FAHFA 16:0_2:0

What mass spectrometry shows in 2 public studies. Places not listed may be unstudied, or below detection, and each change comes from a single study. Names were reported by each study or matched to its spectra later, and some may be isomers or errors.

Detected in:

cerebellum (Mus musculus): 2 studies
cerebral cortex (Mus musculus): 2 studies
hippocampus (Mus musculus): 2 studies
hypothalamus (Mus musculus): 2 studies
medulla (Mus musculus): 2 studies
midbrain (Mus musculus): 2 studies
basal ganglia (Mus musculus): 1 study
olfactory bulb (Mus musculus): 1 study
pons (Mus musculus): 1 study
thalamus (Mus musculus): 1 study